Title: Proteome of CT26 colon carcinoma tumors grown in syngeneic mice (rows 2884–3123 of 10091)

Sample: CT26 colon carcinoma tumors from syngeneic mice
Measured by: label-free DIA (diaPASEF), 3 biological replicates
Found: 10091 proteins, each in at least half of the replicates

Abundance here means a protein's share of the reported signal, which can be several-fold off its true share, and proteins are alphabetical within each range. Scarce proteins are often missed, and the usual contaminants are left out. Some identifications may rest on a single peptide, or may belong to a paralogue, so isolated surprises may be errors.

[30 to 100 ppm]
AP2-associated protein kinase 1 (Aak1)
Costars family protein ABRACL (Abracl)
Arf-GAP with coiled-coil, ANK repeat and PH domain-containing protein 2 (Acap2)
Adenosine deaminase (Ada)
Disintegrin and metalloproteinase domain-containing protein 17 (Adam17)
tRNA-specific adenosine deaminase 1 (Adat1)
Adhesion G protein-coupled receptor A2 (Adgra2)
Protein argonaute-1 (Ago1)
1-acyl-sn-glycerol-3-phosphate acyltransferase epsilon (Agpat5)
AP-3 complex subunit sigma-1 (Ap3s1)
Rho GTPase-activating protein 18 (Arhgap18)
Rho guanine nucleotide exchange factor 25 (Arhgef25)
Rho guanine nucleotide exchange factor 7 (Arhgef7)
E3 ubiquitin-protein ligase ARIH1 (Arih1)
Armadillo repeat-containing protein 10 (Armc10)
Arsenite methyltransferase (As3mt)
Set1/Ash2 histone methyltransferase complex subunit ASH2 (Ash2l)
ATPase family AAA domain-containing protein 2 (Atad2)
V-type proton ATPase subunit S1 (Atp6ap1)
V-type proton ATPase 116 kDa subunit a 1 (Atp6v0a1)
V-type proton ATPase subunit D (Atp6v1d)
2-oxoisovalerate dehydrogenase subunit beta, mitochondrial (Bckdhb)
Serine hydrolase BPHL (Bphl)
Lys-63-specific deubiquitinase BRCC36-like (Brcc3dc)
Bromodomain-containing protein 4 (Brd4)
Coiled-coil domain-containing protein 124 (Ccdc124)
Coiled-coil domain-containing protein 134 (Ccdc134)
Coiled-coil domain-containing protein 22 (Ccdc22)
Early activation antigen CD69 (Cd69)
Pre-mRNA-processing factor 17 (Cdc40)
Threonylcarbamoyladenosine tRNA methylthiotransferase (Cdkal1)
CDKN2A-interacting protein (Cdkn2aip)
Histone H3-like centromeric protein A (Cenpa)
Centromere-associated protein E (Cenpe)
Craniofacial development protein 1 (Cfdp1)
Chitinase domain-containing protein 1 (Chid1)
Cysteine and histidine-rich domain-containing protein 1 (Chordc1)
Methylosome subunit pICln (Clns1a)
Clustered mitochondria protein homolog (Cluh)
Collagen alpha-1(VI) chain (Col6a1)
Ubiquinone biosynthesis protein COQ4 homolog, mitochondrial (Coq4)
Ubiquinone biosynthesis monooxygenase COQ6, mitochondrial (Coq6)
Carboxypeptidase D (Cpd)
Cleavage and polyadenylation specificity factor subunit 7 (Cpsf7)
Adapter molecule crk (Crk)
Casein kinase I isoform alpha (Csnk1a1)
Casein kinase II subunit alpha' (Csnk2a2)
Cullin-4A (Cul4a)
DDB1- and CUL4-associated factor 13 (Dcaf13)
Decorin (Dcn)
Probable ATP-dependent RNA helicase DDX41 (Ddx41)
ATP-dependent RNA helicase DDX50 (Ddx50)
ATP-dependent RNA helicase DDX54 (Ddx54)
Differentially expressed in FDCP 6 (Def6)
2-oxoadipate dehydrogenase complex component E1 (Dhtkd1)
ATP-dependent RNA helicase DHX29 (Dhx29)
DnaJ homolog subfamily C member 2 (Dnajc2)
Dedicator of cytokinesis protein 9 (Dock9)
Dystrophin-related protein 2 (Drp2)
D-aminoacyl-tRNA deacylase 1 (Dtd1)
E3 ubiquitin-protein ligase DTX3L (Dtx3l)
Cytoplasmic dynein 2 intermediate chain 1 (Dync2i1)
Selenocysteine-specific elongation factor (Eefsec)
Protein EFR3 homolog A (Efr3a)
Interferon-induced, double-stranded RNA-activated protein kinase (Eif2ak2)
Elongator complex protein 2 (Elp2)
ER membrane protein complex subunit 10 (Emc10)
Echinoderm microtubule-associated protein-like 2 (Eml2)
Erbin (Erbin)
ESF1 homolog (Esf1)
Ena/VASP-like protein (Evl)
Exocyst complex component 7 (Exoc7)
Fatty acid-binding protein 5 (Fabp5)
F-BAR domain only protein 2 (Fcho2)
FHF complex subunit HOOK interacting protein 2A (Fhip2a)
Peptidyl-prolyl cis-trans isomerase FKBP8 (Fkbp8)
GA-binding protein alpha chain (Gabpa)
Glutaryl-CoA dehydrogenase, mitochondrial (Gcdh)
Golgin subfamily A member 2 (Golga2)
Glutathione S-transferase A3 (Gsta3)
Maleylacetoacetate isomerase (Gstz1)
Transcription initiation factor IIB (Gtf2b)
Very-long-chain (3R)-3-hydroxyacyl-CoA dehydratase 2 (Hacd2)
Very-long-chain (3R)-3-hydroxyacyl-CoA dehydratase 3 (Hacd3)
5'-deoxynucleotidase HDDC2 (Hddc2)
Protein HIRA (Hira)
Antiviral innate immune response effector IFIT1 (Ifit1)
Interferon-related developmental regulator 1 (Ifrd1)
Integrator complex subunit 13 (IntS13)
Interferon regulatory factor 2-binding protein 1 (Irf2bp1)
Integrin alpha-L (Itgal)
Integrin beta-3 (Itgb3)
Lysine-specific histone demethylase 1A (Kdm1a)
Kinesin-like protein KIF2C (Kif2c)
Chromosome-associated kinesin KIF4 (Kif4)
Kin of IRRE-like protein 1 (Kirrel1)
Laminin subunit gamma-2 (Lamc2)
Galectin-8 (Lgals8)
Lysophosphatidylcholine acyltransferase 2 (Lpcat2)
Leucine-rich repeat and calponin homology domain-containing protein 1 (Lrch1)
Leucine-rich repeat-containing protein 40 (Lrrc40)
Leucine-rich repeat-containing protein 57 (Lrrc57)
U6 snRNA-associated Sm-like protein LSm5 (Lsm5)
Acyl-protein thioesterase 2 (Lypla2)
LYR motif-containing protein 4 (Lyrm4)
Leucine zipper transcription factor-like protein 1 (Lztfl1)
Muscleblind-like protein 2 (Mbnl2)
Mini-chromosome maintenance complex-binding protein (Mcmbp)
Magnesium-dependent phosphatase 1 (Mdp1)
Mediator of RNA polymerase II transcription subunit 21 (Med21)
Lysosomal dipeptide transporter MFSD1 (Mfsd1)
Alpha-1,3-mannosyl-glycoprotein 2-beta-N-acetylglucosaminyltransferase (Mgat1)
Mitochondrial pyruvate carrier 1 (Mpc1)
U3 small nucleolar ribonucleoprotein protein MPP10 (Mphosph10)
Large ribosomal subunit protein bL17m (Mrpl17)
Large ribosomal subunit protein mL45 (Mrpl45)
Large ribosomal subunit protein mL53 (Mrpl53)
Small ribosomal subunit protein uS11m (Mrps11)
Small ribosomal subunit protein uS3m (Mrps24)
DNA mismatch repair protein Msh2 (Msh2)
Protein misato homolog 1 (Msto1)
Phosphatidylinositol-3,5-bisphosphate 3-phosphatase MTMR2 (Mtmr2)
Myosin light chain 4 (Myl4)
Asparaginyl-tRNA synthetase (Nars2)
Condensin-2 complex subunit G2 (Ncapg2)
Nuclear factor NF-kappa-B p100 subunit (Nfkb2)
NHL repeat-containing protein 2 (Nhlrc2)
Notchless protein homolog 1 (Nle1)
Nitric oxide-associated protein 1 (Noa1)
RNA-binding protein NOB1 (Nob1)
Nucleolar complex protein 4 homolog (Noc4l)
Nucleotide-binding oligomerization domain-containing protein 2 (Nod2)
Nucleolar protein 16 (Nop16)
Cytosolic purine 5'-nucleotidase (Nt5c2)
5'-nucleotidase (Nt5e)
Diphosphoinositol polyphosphate phosphohydrolase 1 (Nudt3)
Diphosphoinositol polyphosphate phosphohydrolase 2 (Nudt4)
Protein odr-4 homolog (Odr4)
tRNA N6-adenosine threonylcarbamoyltransferase (Osgep)
Oxidation resistance protein 1 (Oxr1)
P2X purinoceptor 7 (P2rx7)
RNA polymerase II-associated factor 1 homolog (Paf1)
Serine/threonine-protein kinase PAK 1 (Pak1)
Poly(A)-specific ribonuclease PARN (Parn)
Protein polybromo-1 (Pbrm1)
2',5'-phosphodiesterase 12 (Pde12)
Rod cGMP-specific 3',5'-cyclic phosphodiesterase subunit beta (Pde6b)
Pyridoxal-dependent decarboxylase domain-containing protein 1 (Pdxdc1)
Polyhomeotic-like protein 2 (Phc2)
Putative phospholipase B-like 2 (Plbd2)
Pleckstrin homology domain-containing family O member 2 (Plekho2)
Procollagen-lysine,2-oxoglutarate 5-dioxygenase 2 (Plod2)
Protein O-glucosyltransferase 2 (Poglut2)
DNA-directed RNA polymerase I subunit RPA1 (Polr1a)
DNA-directed RNA polymerase II subunit RPB4 (Polr2d)
Suppressor of SWI4 1 homolog (Ppan)
Peptidyl-prolyl cis-trans isomerase E (Ppie)
Protoporphyrinogen oxidase (Ppox)
Protein phosphatase 1 regulatory subunit 12B (Ppp1r12b)
Serine/threonine-protein phosphatase 2A 56 kDa regulatory subunit alpha isoform (Ppp2r5a)
Serine/threonine-protein phosphatase 2A 56 kDa regulatory subunit epsilon isoform (Ppp2r5e)
Peptidylprolyl isomerase domain and WD repeat-containing protein 1 (Ppwd1)
DNA primase small subunit (Prim1)
cAMP-dependent protein kinase type II-beta regulatory subunit (Prkar2b)
Interferon-inducible double-stranded RNA-dependent protein kinase activator A (Prkra)
Protein arginine N-methyltransferase 3 (Prmt3)
Pre-mRNA-splicing factor 38B (Prpf38b)
Phosphoribosyl pyrophosphate synthase-associated protein 1 (Prpsap1)
Presenilin-1 (Psen1)
Proteasome subunit beta type-7 (Psmb7)
Tyrosine-protein phosphatase non-receptor type 23 (Ptpn23)
UPF0598 protein C8orf82 homolog (Q8VE95)
Queuine tRNA-ribosyltransferase catalytic subunit 1 (Qtrt1)
Ras-related protein Rab-34 (Rab34)
Ras-related protein Rab-8A (Rab8a)
Ras-related protein Rap-2b (Rap2b)
RNA-binding protein 10 (Rbm10)
Pre-mRNA-splicing factor RBM22 (Rbm22)
RNA-binding protein with multiple splicing (Rbpms)
Chaperone Ric-8A (Ric8a)
Receptor-interacting serine/threonine-protein kinase 1 (Ripk1)
E3 ubiquitin-protein ligase RNF126 (Rnf126)
Ribonuclease P protein subunit p40 (Rpp40)
N-terminal kinase-like protein (Scyl1)
Stromal cell-derived factor 2 (Sdf2)
Septin-10 (Septin10)
Solute carrier family 23 member 2 (Slc23a2)
Choline transporter-like protein 1 (Slc44a1)
Guanine nucleotide exchange protein SMCR8 (Smcr8)
Sorting nexin-17 (Snx17)
Sterol O-acyltransferase 1 (Soat1)
Sperm-associated antigen 7 (Spag7)
Kunitz-type protease inhibitor 2 (Spint2)
Osteopontin (Spp1)
Signal recognition particle 14 kDa protein (Srp14)
Signal transducing adapter molecule 1 (Stam)
STAM-binding protein (Stambp)
Signal transducer and activator of transcription 2 (Stat2)
Transcription elongation factor SPT4-A (Supt4h1a/Supt4h1b)
DNA repair protein SWI5 homolog (Swi5)
Nesprin-2 (Syne2)
Synaptojanin-2-binding protein (Synj2bp)
Transcription initiation factor TFIID subunit 9 (Taf9)
Transmembrane anterior posterior transformation protein 1 (Tapt1)
Tax1-binding protein 3 (Tax1bp3)
FAST kinase domain-containing protein 4 (Tbrg4)
Dimethyladenosine transferase 1, mitochondrial (Tfb1m)
THO complex subunit 7 homolog (Thoc7)
tRNA (guanine(6)-N(2))-methyltransferase THUMP3 (Thumpd3)
Thymocyte nuclear protein 1 (Thyn1)
Tight junction protein 2 (Tjp2)
Transketolase-like protein 1 (Tktl1)
Bax inhibitor 1 (Tmbim6)
Transmembrane emp24 domain-containing protein 1 (Tmed1)
Torsin-3A (Tor3a)
Tripeptidyl-peptidase 1 (Tpp1)
Tumor necrosis factor receptor type 1-associated DEATH domain protein (Tradd)
Tripartite motif-containing protein 16 (Trim16)
E3 ubiquitin/ISG15 ligase TRIM25 (Trim25)
tRNA (guanine(26)-N(2))-dimethyltransferase (Trmt1)
tRNA (adenine(58)-N(1))-methyltransferase catalytic subunit TRMT61A (Trmt61a)
Mitochondrial tRNA-specific 2-thiouridylase 1 (Trmu)
Tetratricopeptide repeat protein 1 (Ttc1)
Tubulin alpha-4A chain (Tuba4a)
Thioredoxin, mitochondrial (Txn2)
Ubiquitin-associated protein 2-like (Ubap2l)
Ubiquitin carboxyl-terminal hydrolase 10 (Usp10)
UDP-glucuronic acid decarboxylase 1 (Uxs1)
Vacuole membrane protein 1 (Vmp1)
Vacuolar protein sorting-associated protein 26B (Vps26b)
Vacuolar protein sorting-associated protein 45 (Vps45)
WD repeat and FYVE domain-containing protein 1 (Wdfy1)
WD repeat-containing protein 11 (Wdr11)
WD repeat-containing protein 48 (Wdr48)
ATPase WRNIP1 (Wrnip1)
Exportin-T (Xpot)
Protein YIPF4 (Yipf4)
Zinc finger CCCH domain-containing protein 15 (Zc3h15)
Zinc finger CCHC domain-containing protein 9 (Zcchc9)
NFX1-type zinc finger-containing protein 1 (Znfx1)